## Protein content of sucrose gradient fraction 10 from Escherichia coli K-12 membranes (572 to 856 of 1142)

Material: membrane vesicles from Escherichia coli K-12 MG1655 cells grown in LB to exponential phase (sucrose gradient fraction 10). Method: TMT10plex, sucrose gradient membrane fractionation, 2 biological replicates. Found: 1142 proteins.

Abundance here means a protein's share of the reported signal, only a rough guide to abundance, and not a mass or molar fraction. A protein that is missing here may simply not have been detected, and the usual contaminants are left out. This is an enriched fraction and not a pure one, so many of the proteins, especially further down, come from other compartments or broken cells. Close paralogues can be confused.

| Symbol | Name | Share (%) | Detected in |
| --- | --- | --- | --- |
| ppiB | Peptidyl-prolyl cis-trans isomerase B | 0.016 | 2/2 |
| uxuR | Uxu operon transcriptional regulator | 0.016 | 2/2 |
| recJ | Single-stranded-DNA-specific exonuclease RecJ | 0.016 | 2/2 |
| tsaB | tRNA threonylcarbamoyladenosine biosynthesis protein TsaB | 0.016 | 2/2 |
| lplA | Lipoate-protein ligase A | 0.015 | 2/2 |
| ycbJ | Uncharacterized protein YcbJ | 0.015 | 2/2 |
| nrdD | Anaerobic ribonucleoside-triphosphate reductase | 0.015 | 2/2 |
| raiA | Ribosome-associated inhibitor A | 0.015 | 2/2 |
| rsmA | Ribosomal RNA small subunit methyltransferase A | 0.015 | 2/2 |
| oxyR | DNA-binding transcriptional dual regulator OxyR | 0.015 | 2/2 |
| ilvB | Acetolactate synthase isozyme 1 large subunit | 0.015 | 2/2 |
| yicC | Endoribonuclease YicC | 0.015 | 2/2 |
| yjaH | Uncharacterized protein YjaH | 0.015 | 2/2 |
| ppsR | Phosphoenolpyruvate synthase regulatory protein | 0.015 | 2/2 |
| ubiG | Ubiquinone biosynthesis O-methyltransferase | 0.015 | 2/2 |
| gsk | Guanosine-inosine kinase | 0.015 | 2/2 |
| mpl | UDP-N-acetylmuramate--L-alanyl-gamma-D-glutamyl-meso-2,6-diaminoheptandioate ligase | 0.015 | 2/2 |
| groES | Co-chaperonin GroES | 0.015 | 2/2 |
| rluF | Dual-specificity RNA pseudouridine synthase RluF | 0.015 | 2/2 |
| ubiD | 3-octaprenyl-4-hydroxybenzoate carboxy-lyase | 0.015 | 2/2 |
| ilvH | Acetolactate synthase isozyme 3 small subunit | 0.015 | 2/2 |
| pepD | Cytosol non-specific dipeptidase | 0.015 | 2/2 |
| dusA | tRNA-dihydrouridine(20/20a) synthase | 0.015 | 2/2 |
| rlmI | Ribosomal RNA large subunit methyltransferase I | 0.015 | 2/2 |
| xerC | Tyrosine recombinase XerC | 0.015 | 2/2 |
| rimJ | [Ribosomal protein uS5]-alanine N-acetyltransferase | 0.015 | 2/2 |
| moaB | Molybdenum cofactor biosynthesis protein B | 0.015 | 2/2 |
| ybcJ | Putative RNA-binding protein YbcJ | 0.015 | 2/2 |
| ykgF | Uncharacterized electron transport protein YkgF | 0.015 | 2/2 |
| rffH | Glucose-1-phosphate thymidylyltransferase 2 | 0.014 | 2/2 |
| rdgC | Recombination-associated protein RdgC | 0.014 | 2/2 |
| ybgC | Acyl-CoA thioester hydrolase YbgC | 0.014 | 2/2 |
| galK | Galactokinase | 0.014 | 2/2 |
| rnlA | mRNA endoribonuclease toxin LS | 0.014 | 2/2 |
| yciA | Acyl-CoA thioester hydrolase YciA | 0.014 | 2/2 |
| nikB | Nickel transport system permease protein NikB | 0.014 | 2/2 |
| srkA | Stress response kinase A | 0.014 | 2/2 |
| cdd | Cytidine deaminase | 0.014 | 2/2 |
| holA | DNA polymerase III subunit delta | 0.014 | 2/2 |
| pcm | Protein-L-isoaspartate O-methyltransferase | 0.014 | 2/2 |
| lysO | Lysine exporter LysO | 0.014 | 2/2 |
| fabR | HTH-type transcriptional repressor FabR | 0.014 | 2/2 |
| miaA | tRNA dimethylallyltransferase | 0.014 | 2/2 |
| rpmD | Large ribosomal subunit protein uL30 | 0.014 | 2/2 |
| fdhE | Protein FdhE | 0.014 | 2/2 |
| rlmF | Ribosomal RNA large subunit methyltransferase F | 0.014 | 2/2 |
| baeR | Transcriptional regulatory protein BaeR | 0.014 | 2/2 |
| cysE | Serine acetyltransferase | 0.014 | 2/2 |
| yniA | Probable ketoamine kinase YniA | 0.014 | 2/2 |
| frmA | S-(hydroxymethyl)glutathione dehydrogenase | 0.014 | 2/2 |
| slmA | Nucleoid occlusion factor SlmA | 0.014 | 2/2 |
| thiL | Thiamine-monophosphate kinase | 0.013 | 1/2 |
| tgt | Queuine tRNA-ribosyltransferase | 0.013 | 2/2 |
| fliI | Flagellum-specific ATP synthase | 0.013 | 2/2 |
| recF | DNA replication and repair protein RecF | 0.013 | 2/2 |
| yrfG | GMP/IMP nucleotidase YrfG | 0.013 | 2/2 |
| tyrB | Aromatic-amino-acid aminotransferase | 0.013 | 2/2 |
| yafK | Putative L,D-transpeptidase YafK | 0.013 | 2/2 |
| narI | Respiratory nitrate reductase 1 gamma chain | 0.013 | 2/2 |
| menB | 1,4-dihydroxy-2-naphthoyl-CoA synthase | 0.013 | 2/2 |
| clsB | Cardiolipin synthase B | 0.013 | 2/2 |
| yncE | Uncharacterized protein YncE | 0.013 | 2/2 |
| gltX | Glutamate--tRNA ligase | 0.013 | 2/2 |
| prfA | Peptide chain release factor RF1 | 0.013 | 2/2 |
| dinG | ATP-dependent DNA helicase DinG | 0.013 | 2/2 |
| clpS | ATP-dependent Clp protease adapter protein ClpS | 0.013 | 1/2 |
| cysK | Cysteine synthase A | 0.013 | 2/2 |
| rfbC | dTDP-4-dehydrorhamnose 3,5-epimerase | 0.013 | 2/2 |
| rsuA | Ribosomal small subunit pseudouridine synthase A | 0.013 | 2/2 |
| nagB | Glucosamine-6-phosphate deaminase | 0.013 | 2/2 |
| recD | RecBCD enzyme subunit RecD | 0.013 | 2/2 |
| mrr | Type IV methyl-directed restriction enzyme EcoKMrr | 0.013 | 2/2 |
| hprR | Transcriptional regulatory protein HprR | 0.012 | 2/2 |
| ubiU | Ubiquinone biosynthesis protein UbiU | 0.012 | 2/2 |
| grpE | Protein GrpE | 0.012 | 2/2 |
| panZ | PanD regulatory factor | 0.012 | 2/2 |
| adk | Adenylate kinase | 0.012 | 1/2 |
| yibL | Uncharacterized protein YibL | 0.012 | 2/2 |
| ybhA | Pyridoxal phosphate phosphatase YbhA | 0.012 | 2/2 |
| ribD | Riboflavin biosynthesis protein RibD | 0.012 | 2/2 |
| cspC | Cold shock-like protein CspC | 0.012 | 2/2 |
| ddlB | D-alanine--D-alanine ligase B | 0.012 | 2/2 |
| garD | Galactarate dehydratase (L-threo-forming) | 0.012 | 2/2 |
| dnaN | Beta sliding clamp | 0.012 | 2/2 |
| yeeZ | Protein YeeZ | 0.012 | 2/2 |
| hypD | Hydrogenase maturation factor HypD | 0.012 | 2/2 |
| yjaG | Uncharacterized protein YjaG | 0.012 | 2/2 |
| grcA | Autonomous glycyl radical cofactor | 0.012 | 2/2 |
| minC | Septum site-determining protein MinC | 0.012 | 2/2 |
| ypdB | Transcriptional regulatory protein YpdB | 0.012 | 2/2 |
| uvrC | UvrABC system protein C | 0.012 | 2/2 |
| yhaJ | Probable HTH-type transcriptional regulator YhaJ | 0.012 | 2/2 |
| norR | Anaerobic nitric oxide reductase transcription regulator NorR | 0.012 | 2/2 |
| alsA | D-allose import ATP-binding protein AlsA | 0.012 | 2/2 |
| yajQ | Nucleotide-binding protein YajQ | 0.012 | 2/2 |
| fbaB | Fructose-bisphosphate aldolase class 1 | 0.012 | 2/2 |
| ihfB | Integration host factor subunit beta | 0.011 | 2/2 |
| yciB | Inner membrane-spanning protein YciB | 0.011 | 2/2 |
| ssb | Single-stranded DNA-binding protein | 0.011 | 2/2 |
| hemC | Porphobilinogen deaminase | 0.011 | 2/2 |
| engB | Probable GTP-binding protein EngB | 0.011 | 2/2 |
| gltD | Glutamate synthase [NADPH] small chain | 0.011 | 2/2 |
| lpxD | UDP-3-O-(3-hydroxymyristoyl)glucosamine N-acyltransferase | 0.011 | 2/2 |
| alaC | Glutamate-pyruvate aminotransferase AlaC | 0.011 | 2/2 |
| ahpF | Alkyl hydroperoxide reductase subunit F | 0.011 | 2/2 |
| mug | G/U mismatch-specific DNA glycosylase | 0.011 | 2/2 |
| rsmC | Ribosomal RNA small subunit methyltransferase C | 0.011 | 2/2 |
| bsmA | Lipoprotein BsmA | 0.011 | 2/2 |
| dsbG | Thiol:disulfide interchange protein DsbG | 0.011 | 2/2 |
| pyrH | Uridylate kinase | 0.011 | 2/2 |
| narQ | Nitrate/nitrite sensor protein NarQ | 0.011 | 2/2 |
| glk | Glucokinase | 0.011 | 2/2 |
| mppA | Periplasmic murein peptide-binding protein MppA | 0.011 | 2/2 |
| yjjI | Uncharacterized protein YjjI | 0.011 | 2/2 |
| ubiF | 3-demethoxyubiquinol 3-hydroxylase | 0.011 | 2/2 |
| cysW | Sulfate transport system permease protein CysW | 0.011 | 1/2 |
| ubiJ | Ubiquinone biosynthesis accessory factor UbiJ | 0.011 | 2/2 |
| yqhC | HTH-type transcriptional regulator YqhC | 0.011 | 2/2 |
| ymgG | UPF0757 protein YmgG | 0.011 | 2/2 |
| yqjI | Transcriptional regulator YqjI | 0.011 | 2/2 |
| yqgE | UPF0301 protein YqgE | 0.011 | 1/2 |
| aroF | Phospho-2-dehydro-3-deoxyheptonate aldolase, Tyr-sensitive | 0.011 | 2/2 |
| radD | Putative DNA repair helicase RadD | 0.011 | 2/2 |
| glpR | Glycerol-3-phosphate regulon repressor | 0.011 | 2/2 |
| ygfZ | tRNA-modifying protein YgfZ | 0.011 | 2/2 |
| rsd | Regulator of sigma D | 0.01 | 2/2 |
| ycbB | Probable L,D-transpeptidase YcbB | 0.01 | 2/2 |
| luxS | S-ribosylhomocysteine lyase | 0.01 | 1/2 |
| folE | GTP cyclohydrolase 1 | 0.01 | 2/2 |
| ruvC | Crossover junction endodeoxyribonuclease RuvC | 0.01 | 2/2 |
| tsgA | Protein TsgA | 0.01 | 2/2 |
| yjjU | Uncharacterized protein YjjU | 0.01 | 2/2 |
| wecC | UDP-N-acetyl-D-mannosamine dehydrogenase | 0.01 | 2/2 |
| topB | DNA topoisomerase 3 | 0.01 | 2/2 |
| zapE | Cell division protein ZapE | 0.01 | 2/2 |
| ldhA | D-lactate dehydrogenase | 0.01 | 2/2 |
| argB | Acetylglutamate kinase | 0.01 | 2/2 |
| aceK | Isocitrate dehydrogenase kinase/phosphatase | 0.01 | 2/2 |
| hisI | Histidine biosynthesis bifunctional protein HisIE | 0.01 | 2/2 |
| ptrA | Protease 3 | 0.01 | 2/2 |
| pheP | Phenylalanine-specific permease | 0.01 | 2/2 |
| ymfE | Uncharacterized protein YmfE | 0.01 | 2/2 |
| wbbL | Rhamnosyltransferase WbbL | 0.01 | 2/2 |
| appY | HTH-type transcriptional regulator AppY | 0.01 | 2/2 |
| cspA | Cold shock protein CspA | 0.01 | 1/2 |
| serS | Serine--tRNA ligase | 0.01 | 2/2 |
| fimB | Type 1 fimbriae regulatory protein FimB | 0.01 | 2/2 |
| gmhA | Phosphoheptose isomerase | 0.01 | 2/2 |
| tpiA | Triosephosphate isomerase | 0.0099 | 2/2 |
| galE | UDP-glucose 4-epimerase | 0.0098 | 2/2 |
| ugpQ | Glycerophosphodiester phosphodiesterase, cytoplasmic | 0.0098 | 2/2 |
| nanK | N-acetylmannosamine kinase | 0.0098 | 2/2 |
| dgcP | Diguanylate cyclase DgcP | 0.0098 | 2/2 |
| nadE | NH(3)-dependent NAD(+) synthetase | 0.0097 | 2/2 |
| rsmI | Ribosomal RNA small subunit methyltransferase I | 0.0096 | 2/2 |
| ubiT | Ubiquinone biosynthesis accessory factor UbiT | 0.0095 | 2/2 |
| lsrA | Autoinducer 2 import ATP-binding protein LsrA | 0.0095 | 2/2 |
| ppa | Inorganic pyrophosphatase | 0.0095 | 1/2 |
| amiC | N-acetylmuramoyl-L-alanine amidase AmiC | 0.0095 | 2/2 |
| gshA | Glutamate--cysteine ligase | 0.0094 | 2/2 |
| ybhS | Probable multidrug ABC transporter permease YbhS | 0.0094 | 2/2 |
| yadE | Uncharacterized protein YadE | 0.0094 | 2/2 |
| ygdQ | UPF0053 inner membrane protein YgdQ | 0.0094 | 2/2 |
| patZ | Peptidyl-lysine N-acetyltransferase PatZ | 0.0094 | 2/2 |
| cysN | Sulfate adenylyltransferase subunit 1 | 0.0093 | 2/2 |
| lldP | L-lactate permease | 0.0093 | 2/2 |
| rpmE | Large ribosomal subunit protein bL31 | 0.0093 | 2/2 |
| ansA | L-asparaginase 1 | 0.0093 | 2/2 |
| ptsH | Phosphocarrier protein HPr | 0.0093 | 2/2 |
| ybjJ | Inner membrane protein YbjJ | 0.0093 | 2/2 |
| rpmI | Large ribosomal subunit protein bL35 | 0.0092 | 2/2 |
| can | Carbonic anhydrase 2 | 0.0092 | 2/2 |
| yebC | Probable transcriptional regulatory protein YebC | 0.0092 | 2/2 |
| ydhF | Oxidoreductase YdhF | 0.0092 | 2/2 |
| bcp | Peroxiredoxin Bcp | 0.0091 | 1/2 |
| gcvA | Glycine cleavage system transcriptional activator | 0.0091 | 2/2 |
| ubiI | 2-octaprenylphenol hydroxylase | 0.0091 | 2/2 |
| menF | Isochorismate synthase MenF | 0.0091 | 2/2 |
| dnaQ | DNA polymerase III subunit epsilon | 0.0091 | 2/2 |
| zraR | Transcriptional regulatory protein ZraR | 0.009 | 2/2 |
| eutB | Ethanolamine ammonia-lyase large subunit | 0.009 | 2/2 |
| secB | Protein-export protein SecB | 0.0089 | 2/2 |
| dmlR | HTH-type transcriptional regulator DmlR | 0.0089 | 2/2 |
| darP | Dual-action ribosomal maturation protein DarP | 0.0089 | 2/2 |
| glnH | Glutamine-binding periplasmic protein | 0.0088 | 2/2 |
| moeB | Molybdopterin-synthase adenylyltransferase | 0.0088 | 2/2 |
| ycdY | Chaperone protein YcdY | 0.0088 | 1/2 |
| sbcB | Exodeoxyribonuclease I | 0.0088 | 2/2 |
| sspA | Stringent starvation protein A | 0.0088 | 2/2 |
| ykgE | Uncharacterized protein YkgE | 0.0087 | 2/2 |
| trmD | tRNA (guanine-N(1)-)-methyltransferase | 0.0087 | 2/2 |
| yjhU | Uncharacterized transcriptional regulator YjhU | 0.0087 | 2/2 |
| argP | HTH-type transcriptional regulator ArgP | 0.0087 | 2/2 |
| nikE | Nickel import ATP-binding protein NikE | 0.0087 | 2/2 |
| glpG | Rhomboid protease GlpG | 0.0085 | 2/2 |
| speD | S-adenosylmethionine decarboxylase proenzyme | 0.0085 | 2/2 |
| yjjJ | Toxin YjjJ | 0.0085 | 2/2 |
| cyoC | Cytochrome bo(3) ubiquinol oxidase subunit 3 | 0.0085 | 2/2 |
| paaX | Transcriptional repressor PaaX | 0.0083 | 2/2 |
| rsmD | Ribosomal RNA small subunit methyltransferase D | 0.0083 | 2/2 |
| yfbR | 5'-deoxynucleotidase YfbR | 0.0083 | 2/2 |
| yfgH | Uncharacterized lipoprotein YfgH | 0.0083 | 2/2 |
| yciH | Uncharacterized protein YciH | 0.0083 | 2/2 |
| lysC | Lysine-sensitive aspartokinase 3 | 0.0083 | 2/2 |
| sodB | Superoxide dismutase [Fe] | 0.0082 | 2/2 |
| lasT | Uncharacterized tRNA/rRNA methyltransferase LasT | 0.0082 | 2/2 |
| queE | 7-carboxy-7-deazaguanine synthase | 0.0082 | 2/2 |
| yqeB | Uncharacterized protein YqeB | 0.0082 | 2/2 |
| csgG | Curli production assembly/transport component CsgG | 0.0081 | 2/2 |
| sseA | 3-mercaptopyruvate sulfurtransferase | 0.0081 | 1/2 |
| yieE | Uncharacterized protein YieE | 0.0081 | 2/2 |
| basR | Transcriptional regulatory protein BasR | 0.0081 | 2/2 |
| lpxA | Acyl-[acyl-carrier-protein]--UDP-N-acetylglucosamine O-acyltransferase | 0.008 | 2/2 |
| corC | Magnesium and cobalt efflux protein CorC | 0.008 | 2/2 |
| dbpA | ATP-dependent RNA helicase DbpA | 0.0079 | 2/2 |
| hslO | 33 kDa chaperonin | 0.0079 | 1/2 |
| glgC | Glucose-1-phosphate adenylyltransferase | 0.0079 | 2/2 |
| slyD | FKBP-type peptidyl-prolyl cis-trans isomerase SlyD | 0.0079 | 2/2 |
| yegD | Uncharacterized chaperone protein YegD | 0.0078 | 2/2 |
| ydcI | Uncharacterized HTH-type transcriptional regulator YdcI | 0.0078 | 2/2 |
| yeiP | Elongation factor P-like protein | 0.0077 | 1/2 |
| carA | Carbamoyl phosphate synthase small chain | 0.0077 | 2/2 |
| cdaR | Carbohydrate diacid regulator | 0.0077 | 2/2 |
| mutM | Formamidopyrimidine-DNA glycosylase | 0.0077 | 2/2 |
| uhpA | Transcriptional regulatory protein UhpA | 0.0077 | 2/2 |
| rna | Ribonuclease I | 0.0077 | 2/2 |
| rssB | Regulator of RpoS | 0.0077 | 2/2 |
| dcd | dCTP deaminase | 0.0076 | 2/2 |
| panE | 2-dehydropantoate 2-reductase | 0.0076 | 2/2 |
| rbsB | Ribose import binding protein RbsB | 0.0076 | 2/2 |
| waaB | Lipopolysaccharide 1,6-galactosyltransferase | 0.0076 | 2/2 |
| murQ | N-acetylmuramic acid 6-phosphate etherase | 0.0075 | 2/2 |
| pepQ | Xaa-Pro dipeptidase | 0.0074 | 2/2 |
| dksA | RNA polymerase-binding transcription factor DksA | 0.0074 | 2/2 |
| proA | Gamma-glutamyl phosphate reductase | 0.0074 | 2/2 |
| atoC | Regulatory protein AtoC | 0.0074 | 2/2 |
| evgA | DNA-binding transcriptional activator EvgA | 0.0073 | 2/2 |
| trmA | tRNA/tmRNA (uracil-C(5))-methyltransferase | 0.0073 | 2/2 |
| aat | Leucyl/phenylalanyl-tRNA--protein transferase | 0.0073 | 2/2 |
| rsfS | Ribosomal silencing factor RsfS | 0.0072 | 1/2 |
| tadA | tRNA-specific adenosine deaminase | 0.0071 | 2/2 |
| leuA | 2-isopropylmalate synthase | 0.0071 | 2/2 |
| pyrB | Aspartate carbamoyltransferase catalytic subunit | 0.0071 | 2/2 |
| selA | L-seryl-tRNA(Sec) selenium transferase | 0.0071 | 2/2 |
| yaeQ | Uncharacterized protein YaeQ | 0.007 | 2/2 |
| rng | Ribonuclease G | 0.007 | 2/2 |
| phnO | Aminoalkylphosphonate N-acetyltransferase | 0.007 | 2/2 |
| dnaC | Replicative helicase loader DnaC | 0.007 | 2/2 |
| rpiA | Ribose-5-phosphate isomerase A | 0.007 | 1/2 |
| entB | Enterobactin synthase component B | 0.007 | 2/2 |
| ybhP | Uncharacterized protein YbhP | 0.0069 | 2/2 |
| amiB | N-acetylmuramoyl-L-alanine amidase AmiB | 0.0069 | 2/2 |
| bdcA | Cyclic-di-GMP-binding biofilm dispersal mediator protein | 0.0069 | 2/2 |
| acs | Acetyl-coenzyme A synthetase | 0.0069 | 2/2 |
| ybiW | Probable dehydratase YbiW | 0.0068 | 1/2 |
| purU | Formyltetrahydrofolate deformylase | 0.0068 | 2/2 |
| flgI | Flagellar P-ring protein | 0.0068 | 2/2 |
| usg | USG-1 protein | 0.0068 | 1/2 |
| def | Peptide deformylase | 0.0067 | 2/2 |
| fsr | Fosmidomycin resistance protein | 0.0067 | 2/2 |
| lipB | Octanoyltransferase | 0.0067 | 2/2 |
| recC | RecBCD enzyme subunit RecC | 0.0066 | 2/2 |
| hdfR | HTH-type transcriptional regulator HdfR | 0.0066 | 2/2 |
| murD | UDP-N-acetylmuramoylalanine--D-glutamate ligase | 0.0066 | 2/2 |
| thrB | Homoserine kinase | 0.0066 | 2/2 |
| yggN | Uncharacterized protein YggN | 0.0066 | 2/2 |
| yagE | Putative 2-dehydro-3-deoxy-D-gluconate aldolase YagE | 0.0066 | 2/2 |
| hrpB | ATP-dependent RNA helicase HrpB | 0.0065 | 2/2 |
| bioD2 | ATP-dependent dethiobiotin synthetase BioD 2 | 0.0065 | 2/2 |
| yggS | Pyridoxal phosphate homeostasis protein | 0.0065 | 2/2 |
| uhpB | Signal transduction histidine-protein kinase/phosphatase UhpB | 0.0065 | 2/2 |
| efeO | Iron uptake system component EfeO | 0.0065 | 1/2 |
| rlmB | 23S rRNA (guanosine-2'-O-)-methyltransferase RlmB | 0.0064 | 2/2 |
| glsA2 | Glutaminase 2 | 0.0064 | 2/2 |
| ydgK | Inner membrane protein YdgK | 0.0064 | 2/2 |
| speB | Agmatinase | 0.0064 | 1/2 |
| ybjD | Uncharacterized protein YbjD | 0.0064 | 2/2 |
| ytfK | Uncharacterized protein YtfK | 0.0064 | 2/2 |
| moeA | Molybdopterin molybdenumtransferase | 0.0063 | 2/2 |
| purH | Bifunctional purine biosynthesis protein PurH | 0.0063 | 2/2 |
| melA | Alpha-galactosidase | 0.0063 | 2/2 |
| yeaH | UPF0229 protein YeaH | 0.0063 | 2/2 |
| rluD | Ribosomal large subunit pseudouridine synthase D | 0.0063 | 2/2 |
| cobB | NAD-dependent protein deacylase | 0.0062 | 2/2 |
| gpr | L-glyceraldehyde 3-phosphate reductase | 0.0062 | 2/2 |